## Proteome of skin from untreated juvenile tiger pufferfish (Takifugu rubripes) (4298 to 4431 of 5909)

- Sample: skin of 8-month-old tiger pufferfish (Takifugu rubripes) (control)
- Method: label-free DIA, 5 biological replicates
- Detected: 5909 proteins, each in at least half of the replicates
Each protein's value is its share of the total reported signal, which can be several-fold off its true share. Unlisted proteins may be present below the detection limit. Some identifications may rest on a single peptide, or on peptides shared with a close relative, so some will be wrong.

{"gene_or_accession": "LOC101066868", "protein_id": "H2U6W4", "protein": "SWI/SNF-related matrix-associated actin-dependent regulator of chromatin subfamily E member 1-like", "amount (ppm)": 7.1}
{"gene_or_accession": "PHKB", "protein_id": "A0A674MXM6", "protein": "Phosphorylase b kinase regulatory subunit", "amount (ppm)": 7.1}
{"gene_or_accession": "washc1", "protein_id": "H2UNX8", "protein": "WASH complex subunit 1", "amount (ppm)": 7.1}
{"gene_or_accession": "sel1l", "protein_id": "H2UDB0", "protein": "SEL1L adaptor subunit of ERAD E3 ubiquitin ligase", "amount (ppm)": 7.1}
{"gene_or_accession": "mtr", "protein_id": "A0A674NQG4", "protein": "Methionine synthase", "amount (ppm)": 7.1}
{"gene_or_accession": "LOC101064983", "protein_id": "H2TYC6", "protein": "Melanophilin-like", "amount (ppm)": 7.1}
{"gene_or_accession": "agpat5", "protein_id": "H2UM68", "protein": "1-acylglycerol-3-phosphate O-acyltransferase 5 (lysophosphatidic acid acyltransferase, epsilon)", "amount (ppm)": 7.1}
{"gene_or_accession": "LOC101064032", "protein_id": "A0A3B5KP68", "protein": "Tapasin-related protein-like", "amount (ppm)": 7.1}
{"gene_or_accession": "EEF1E1", "protein_id": "H2SR09", "protein": "Eukaryotic translation elongation factor 1 epsilon 1", "amount (ppm)": 7.1}
{"gene_or_accession": "A0A674MGJ7", "protein_id": "A0A674MGJ7", "protein": "Hydroxysteroid dehydrogenase like 1", "amount (ppm)": 7.1}
{"gene_or_accession": "LOC105416773", "protein_id": "A0A674MQT3", "protein": "Retinol dehydrogenase 7-like", "amount (ppm)": 7}
{"gene_or_accession": "zc3hc1", "protein_id": "A0A3B5KFE6", "protein": "Zinc finger C3HC-type containing 1", "amount (ppm)": 7}
{"gene_or_accession": "tiprl", "protein_id": "H2T0T6", "protein": "TIP41-like protein", "amount (ppm)": 7}
{"gene_or_accession": "ppp1r12c", "protein_id": "A0A3B5KGW7", "protein": "Protein phosphatase 1, regulatory subunit 12C", "amount (ppm)": 7}
{"gene_or_accession": "zranb2", "protein_id": "H2S5N7", "protein": "Zinc finger Ran-binding domain-containing protein 2", "amount (ppm)": 7}
{"gene_or_accession": "LOC115251774", "protein_id": "A0A674PDU8", "protein": "Multiple inositol polyphosphate phosphatase 1", "amount (ppm)": 7}
{"gene_or_accession": "ITGA5", "protein_id": "A0A674MYX8", "protein": "Integrin alpha-5-like", "amount (ppm)": 7}
{"gene_or_accession": "A0A674N1E7", "protein_id": "A0A674N1E7", "protein": "Protein phosphatase 1 regulatory subunit 12B", "amount (ppm)": 7}
{"gene_or_accession": "A0A3B5KEM1", "protein_id": "A0A3B5KEM1", "protein": "UPAR/Ly6 domain-containing protein", "amount (ppm)": 7}
{"gene_or_accession": "LOC101067793", "protein_id": "A0A3B5KGJ5", "protein": "RNA-binding protein Nova-1-like", "amount (ppm)": 7}
{"gene_or_accession": "arl5a", "protein_id": "H2UK67", "protein": "ADP ribosylation factor like GTPase 5A", "amount (ppm)": 7}
{"gene_or_accession": "LOC101067959", "protein_id": "A0A674NL99", "protein": "Glypican-1", "amount (ppm)": 7}
{"gene_or_accession": "A0A3B5KSF7", "protein_id": "A0A3B5KSF7", "protein": "F-BAR domain only protein 2", "amount (ppm)": 7}
{"gene_or_accession": "LOC101075255", "protein_id": "A0A674N333", "protein": "Succinate dehydrogenase [ubiquinone] iron-sulfur subunit, mitochondrial", "amount (ppm)": 7}
{"gene_or_accession": "LOC101067686", "protein_id": "H2STK7", "protein": "Retinol-binding protein 1-like", "amount (ppm)": 7}
{"gene_or_accession": "KBTBD11", "protein_id": "H2TUE8", "protein": "Kelch repeat and BTB domain containing 11", "amount (ppm)": 7}
{"gene_or_accession": "dnajc19", "protein_id": "H2SD72", "protein": "Mitochondrial import inner membrane translocase subunit TIM14", "amount (ppm)": 7}
{"gene_or_accession": "aifm2", "protein_id": "A0A3B5KF37", "protein": "Ferroptosis suppressor protein 1", "amount (ppm)": 7}
{"gene_or_accession": "LOC101064374", "protein_id": "A0A3B5K6L8", "protein": "Cyclin-dependent kinase 1", "amount (ppm)": 7}
{"gene_or_accession": "mtm1", "protein_id": "A0A3B5KP70", "protein": "Myotubularin", "amount (ppm)": 7}
{"gene_or_accession": "PLPP1", "protein_id": "A0A674M9L0", "protein": "Phospholipid phosphatase 1", "amount (ppm)": 6.9}
{"gene_or_accession": "MAN1B1", "protein_id": "A0A674NR38", "protein": "alpha-1,2-Mannosidase", "amount (ppm)": 6.9}
{"gene_or_accession": "ZC3H7B", "protein_id": "H2V335", "protein": "Zinc finger CCCH-type containing 7B", "amount (ppm)": 6.9}
{"gene_or_accession": "DENND4B", "protein_id": "A0A674NVY5", "protein": "DENN domain containing 4B", "amount (ppm)": 6.9}
{"gene_or_accession": "wdr45", "protein_id": "A0A674MTS9", "protein": "WD repeat domain phosphoinositide-interacting protein 4", "amount (ppm)": 6.9}
{"gene_or_accession": "meis1", "protein_id": "A0A674PHH5", "protein": "Meis homeobox 2", "amount (ppm)": 6.9}
{"gene_or_accession": "A0A3B5K4M3", "protein_id": "A0A3B5K4M3", "protein": "SKICH domain-containing protein", "amount (ppm)": 6.9}
{"gene_or_accession": "msrb1", "protein_id": "A0A3B5KP06", "protein": "Methionine sulfoxide reductase B1", "amount (ppm)": 6.9}
{"gene_or_accession": "RNF31", "protein_id": "H2V8B3", "protein": "Ring finger protein 31", "amount (ppm)": 6.9}
{"gene_or_accession": "wbp11", "protein_id": "H2TQZ9", "protein": "WW domain binding protein 11", "amount (ppm)": 6.9}
{"gene_or_accession": "grwd1", "protein_id": "A0A674PMH6", "protein": "Glutamate-rich WD repeat-containing protein 1", "amount (ppm)": 6.9}
{"gene_or_accession": "arhgef5", "protein_id": "A0A3B5KLE8", "protein": "DH domain-containing protein", "amount (ppm)": 6.9}
{"gene_or_accession": "mbnl1", "protein_id": "A0A3B5K371", "protein": "Muscleblind like splicing regulator 1", "amount (ppm)": 6.9}
{"gene_or_accession": "ubxn6", "protein_id": "H2VC98", "protein": "UBX domain protein 6", "amount (ppm)": 6.9}
{"gene_or_accession": "mrpl45", "protein_id": "H2T1P0", "protein": "Large ribosomal subunit protein mL45", "amount (ppm)": 6.9}
{"gene_or_accession": "c21h9orf78", "protein_id": "A0A674MUH0", "protein": "Chromosome 21 C9orf78 homolog", "amount (ppm)": 6.9}
{"gene_or_accession": "u2surp", "protein_id": "A0A674MGZ0", "protein": "U2 snRNP associated SURP domain containing", "amount (ppm)": 6.9}
{"gene_or_accession": "vipas39", "protein_id": "H2UX59", "protein": "Spermatogenesis-defective protein 39 homolog", "amount (ppm)": 6.9}
{"gene_or_accession": "rtf1", "protein_id": "A0A674MNB5", "protein": "RTF1 homolog, Paf1/RNA polymerase II complex component", "amount (ppm)": 6.9}
{"gene_or_accession": "nudt9", "protein_id": "H2SR41", "protein": "Nudix hydrolase 9", "amount (ppm)": 6.9}
{"gene_or_accession": "arhgef16", "protein_id": "H2UQ06", "protein": "Rho guanine nucleotide exchange factor 16", "amount (ppm)": 6.9}
{"gene_or_accession": "LOC101079669", "protein_id": "A0A674MAY3", "protein": "Creatine kinase U-type, mitochondrial", "amount (ppm)": 6.9}
{"gene_or_accession": "PIGT", "protein_id": "A0A3B5K5R2", "protein": "Phosphatidylinositol glycan anchor biosynthesis class T", "amount (ppm)": 6.9}
{"gene_or_accession": "vwa1", "protein_id": "H2TKF2", "protein": "von Willebrand factor A domain-containing protein 1", "amount (ppm)": 6.9}
{"gene_or_accession": "A0A674MB37", "protein_id": "A0A674MB37", "protein": "ATP-dependent helicase ATRX", "amount (ppm)": 6.9}
{"gene_or_accession": "A0A674MKF4", "protein_id": "A0A674MKF4", "protein": "Cullin 4B", "amount (ppm)": 6.9}
{"gene_or_accession": "A4KCG9", "protein_id": "A4KCG9", "protein": "Protocadherin 2A7", "amount (ppm)": 6.9}
{"gene_or_accession": "A0A674NC79", "protein_id": "A0A674NC79", "protein": "5'-nucleotidase domain containing 1", "amount (ppm)": 6.9}
{"gene_or_accession": "spata2l", "protein_id": "A0A3B5KAM5", "protein": "Spermatogenesis associated 2 like", "amount (ppm)": 6.9}
{"gene_or_accession": "H2UDN5", "protein_id": "H2UDN5", "protein": "Cytoplasmic linker associated protein 2", "amount (ppm)": 6.9}
{"gene_or_accession": "A0A674NF06", "protein_id": "A0A674NF06", "protein": "Erbb2 interacting protein", "amount (ppm)": 6.8}
{"gene_or_accession": "A0A674PGD2", "protein_id": "A0A674PGD2", "protein": "E3 ubiquitin-protein ligase", "amount (ppm)": 6.8}
{"gene_or_accession": "LOC101061477", "protein_id": "H2U5C3", "protein": "Myosin-binding protein H-like", "amount (ppm)": 6.8}
{"gene_or_accession": "A0A674NL31", "protein_id": "A0A674NL31", "protein": "Ubiquitin protein ligase E3 component n-recognin 7", "amount (ppm)": 6.8}
{"gene_or_accession": "LOC101078913", "protein_id": "A0A674MBH5", "protein": "Far upstream element-binding protein 3", "amount (ppm)": 6.8}
{"gene_or_accession": "LOC101076768", "protein_id": "H2RLI6", "protein": "Guanine nucleotide-binding protein subunit alpha", "amount (ppm)": 6.8}
{"gene_or_accession": "A0A674PBF6", "protein_id": "A0A674PBF6", "protein": "Ceramide-1-phosphate transfer protein", "amount (ppm)": 6.8}
{"gene_or_accession": "MON2", "protein_id": "H2UXZ2", "protein": "Protein MON2 homolog", "amount (ppm)": 6.8}
{"gene_or_accession": "LOC101061031", "protein_id": "A0A674MHC9", "protein": "Oxysterol-binding protein", "amount (ppm)": 6.8}
{"gene_or_accession": "skmBOP", "protein_id": "O42495", "protein": "[histone H3]-lysine(4) N-trimethyltransferase", "amount (ppm)": 6.8}
{"gene_or_accession": "chpt1", "protein_id": "A0A674NMX6", "protein": "Cholinephosphotransferase 1", "amount (ppm)": 6.8}
{"gene_or_accession": "slc35c2", "protein_id": "A0A674NT49", "protein": "Solute carrier family 35 member C2", "amount (ppm)": 6.8}
{"gene_or_accession": "Hibadha", "protein_id": "A0A3B5K4M9", "protein": "3-hydroxyisobutyrate dehydrogenase", "amount (ppm)": 6.8}
{"gene_or_accession": "ACADSB", "protein_id": "A0A674MN64", "protein": "Short/branched chain specific acyl-CoA dehydrogenase, mitochondrial", "amount (ppm)": 6.8}
{"gene_or_accession": "A0A3B5K3X2", "protein_id": "A0A3B5K3X2", "protein": "WASH complex subunit 5", "amount (ppm)": 6.8}
{"gene_or_accession": "A0A3B5K8T7", "protein_id": "A0A3B5K8T7", "protein": "Membrane palmitoylated protein 2", "amount (ppm)": 6.7}
{"gene_or_accession": "LOC101076281", "protein_id": "H2T5V2", "protein": "Multiple C2 and transmembrane domain-containing protein 2", "amount (ppm)": 6.7}
{"gene_or_accession": "rnf213", "protein_id": "H2TJ11", "protein": "Ring finger protein 213", "amount (ppm)": 6.7}
{"gene_or_accession": "RBKS", "protein_id": "H2SRH7", "protein": "Ribokinase", "amount (ppm)": 6.7}
{"gene_or_accession": "LOC101076185", "protein_id": "A0A3B5JWL5", "protein": "Isoaspartyl peptidase/L-asparaginase", "amount (ppm)": 6.7}
{"gene_or_accession": "LOC101080104", "protein_id": "A0A674NVH2", "protein": "peptidylprolyl isomerase", "amount (ppm)": 6.7}
{"gene_or_accession": "A0A674NJX6", "protein_id": "A0A674NJX6", "protein": "Calpain-3", "amount (ppm)": 6.7}
{"gene_or_accession": "rabep2", "protein_id": "A0A3B5KEP4", "protein": "Rabaptin, RAB GTPase binding effector protein 2", "amount (ppm)": 6.7}
{"gene_or_accession": "SYMPK", "protein_id": "A0A3B5KI64", "protein": "Symplekin", "amount (ppm)": 6.7}
{"gene_or_accession": "c19h1orf50", "protein_id": "H2RVN2", "protein": "Chromosome 19 C1orf50 homolog", "amount (ppm)": 6.7}
{"gene_or_accession": "LOC101063828", "protein_id": "A0A674MZM5", "protein": "AP-1 complex subunit mu-1-like", "amount (ppm)": 6.7}
{"gene_or_accession": "dctd", "protein_id": "H2TSR2", "protein": "dCMP deaminase", "amount (ppm)": 6.7}
{"gene_or_accession": "tmem182a", "protein_id": "H2UDD1", "protein": "Transmembrane protein 182", "amount (ppm)": 6.7}
{"gene_or_accession": "LOC101079301", "protein_id": "A0A3B5K532", "protein": "Phosphatase and actin regulator 4", "amount (ppm)": 6.7}
{"gene_or_accession": "creld2", "protein_id": "H2RSJ3", "protein": "Cysteine rich with EGF like domains 2", "amount (ppm)": 6.7}
{"gene_or_accession": "tspan15", "protein_id": "A0A3B5K392", "protein": "Tetraspanin", "amount (ppm)": 6.7}
{"gene_or_accession": "LOC101078065", "protein_id": "H2SXR5", "protein": "Tissue factor pathway inhibitor", "amount (ppm)": 6.7}
{"gene_or_accession": "ppp1r14bb", "protein_id": "H2URV0", "protein": "Protein phosphatase 1, regulatory (inhibitor) subunit 14Ba", "amount (ppm)": 6.7}
{"gene_or_accession": "dhrs7b", "protein_id": "A0A3B5K8E0", "protein": "Dehydrogenase/reductase SDR family member 7B", "amount (ppm)": 6.7}
{"gene_or_accession": "LOC101062832", "protein_id": "A0A674NTU1", "protein": "Cdc42-interacting protein 4 homolog", "amount (ppm)": 6.7}
{"gene_or_accession": "A0A674MQQ9", "protein_id": "A0A674MQQ9", "protein": "Tissue factor", "amount (ppm)": 6.7}
{"gene_or_accession": "LOC101074167", "protein_id": "H2RMQ8", "protein": "Histone-binding protein RBBP7", "amount (ppm)": 6.7}
{"gene_or_accession": "ing3", "protein_id": "A0A3B5KM17", "protein": "Inhibitor of growth protein", "amount (ppm)": 6.7}
{"gene_or_accession": "A0A193H9K8", "protein_id": "A0A193H9K8", "protein": "Ig-like domain-containing protein", "amount (ppm)": 6.6}
{"gene_or_accession": "UCKL1", "protein_id": "A0A674MCY6", "protein": "Uridine-cytidine kinase", "amount (ppm)": 6.6}
{"gene_or_accession": "smyd5", "protein_id": "A0A674N0Q4", "protein": "Histone-lysine N-trimethyltransferase SMYD5", "amount (ppm)": 6.6}
{"gene_or_accession": "LOC101061862", "protein_id": "A0A674MK38", "protein": "C-C motif chemokine 14-like", "amount (ppm)": 6.6}
{"gene_or_accession": "LOC101078032", "protein_id": "A0A674MHD6", "protein": "Solute carrier family 23 member 1-like", "amount (ppm)": 6.6}
{"gene_or_accession": "LOC101064301", "protein_id": "A0A674NJ01", "protein": "Rho guanine nucleotide exchange factor 7-like", "amount (ppm)": 6.6}
{"gene_or_accession": "nub1", "protein_id": "H2V6H1", "protein": "Negative regulator of ubiquitin like proteins 1", "amount (ppm)": 6.6}
{"gene_or_accession": "A0A3B5KI42", "protein_id": "A0A3B5KI42", "protein": "Uncharacterized protein", "amount (ppm)": 6.6}
{"gene_or_accession": "LOC101063189", "protein_id": "A0A3B5KIB6", "protein": "Inosine-uridine preferring nucleoside hydrolase-like", "amount (ppm)": 6.6}
{"gene_or_accession": "A0A674MGU6", "protein_id": "A0A674MGU6", "protein": "Protein-serine/threonine kinase", "amount (ppm)": 6.6}
{"gene_or_accession": "LOC101070752", "protein_id": "H2SY85", "protein": "52 kDa repressor of the inhibitor of the protein kinase", "amount (ppm)": 6.6}
{"gene_or_accession": "H2SEZ9", "protein_id": "H2SEZ9", "protein": "Conserved oligomeric Golgi complex subunit 8", "amount (ppm)": 6.6}
{"gene_or_accession": "IPO13", "protein_id": "A0A674NAG8", "protein": "Importin-13", "amount (ppm)": 6.6}
{"gene_or_accession": "cog4", "protein_id": "H2VA36", "protein": "Conserved oligomeric Golgi complex subunit 4", "amount (ppm)": 6.6}
{"gene_or_accession": "jagn1b", "protein_id": "H2U4B1", "protein": "Jagunal homolog 1b", "amount (ppm)": 6.6}
{"gene_or_accession": "MED1", "protein_id": "A0A3B5JZB8", "protein": "Mediator of RNA polymerase II transcription subunit 1", "amount (ppm)": 6.6}
{"gene_or_accession": "trappc5", "protein_id": "A0A3B5KE80", "protein": "Trafficking protein particle complex subunit 5", "amount (ppm)": 6.6}
{"gene_or_accession": "A0A674NGC7", "protein_id": "A0A674NGC7", "protein": "Cell adhesion molecule 2a", "amount (ppm)": 6.6}
{"gene_or_accession": "GHITM", "protein_id": "H2TXC8", "protein": "Growth hormone inducible transmembrane protein", "amount (ppm)": 6.6}
{"gene_or_accession": "wbp4", "protein_id": "A0A674PQG0", "protein": "WW domain binding protein 4", "amount (ppm)": 6.6}
{"gene_or_accession": "A0A674MPJ4", "protein_id": "A0A674MPJ4", "protein": "non-specific serine/threonine protein kinase", "amount (ppm)": 6.6}
{"gene_or_accession": "cwf19l1", "protein_id": "H2SMS1", "protein": "CWF19-like protein 1", "amount (ppm)": 6.6}
{"gene_or_accession": "arfgap2", "protein_id": "A0A674N0A9", "protein": "ADP-ribosylation factor GTPase-activating protein 2", "amount (ppm)": 6.6}
{"gene_or_accession": "npc1", "protein_id": "H2U260", "protein": "NPC intracellular cholesterol transporter 1", "amount (ppm)": 6.5}
{"gene_or_accession": "LOC101067238", "protein_id": "H2S6N9", "protein": "Raftlin-like", "amount (ppm)": 6.5}
{"gene_or_accession": "A0A674NH34", "protein_id": "A0A674NH34", "protein": "NACHT, LRR and PYD domains-containing protein 12-like", "amount (ppm)": 6.5}
{"gene_or_accession": "uqcc1", "protein_id": "A0A3B5K9X6", "protein": "Ubiquinol-cytochrome c reductase complex assembly factor 1", "amount (ppm)": 6.5}
{"gene_or_accession": "bola1", "protein_id": "A0A3B5KH30", "protein": "BolA family member 1", "amount (ppm)": 6.5}
{"gene_or_accession": "A0A3B5KAT9", "protein_id": "A0A3B5KAT9", "protein": "Lymphocyte cytosolic protein 2a", "amount (ppm)": 6.5}
{"gene_or_accession": "A0A674M8N6", "protein_id": "A0A674M8N6", "protein": "Ig-like domain-containing protein", "amount (ppm)": 6.5}
{"gene_or_accession": "A0A674N3P9", "protein_id": "A0A674N3P9", "protein": "[histone H3]-lysine(4) N-trimethyltransferase", "amount (ppm)": 6.5}
{"gene_or_accession": "pum2", "protein_id": "A0A674MAP6", "protein": "Pumilio RNA binding family member 2", "amount (ppm)": 6.5}
{"gene_or_accession": "LACTB2", "protein_id": "H2SMC8", "protein": "Endoribonuclease LACTB2", "amount (ppm)": 6.5}
{"gene_or_accession": "bmp2k", "protein_id": "A0A674NMR8", "protein": "BMP2 inducible kinase", "amount (ppm)": 6.5}
{"gene_or_accession": "LOC101069067", "protein_id": "H2ULP2", "protein": "Biogenesis of lysosome-related organelles complex 1 subunit 4-like", "amount (ppm)": 6.5}
{"gene_or_accession": "drap1", "protein_id": "H2U4Y1", "protein": "DR1 associated protein 1", "amount (ppm)": 6.5}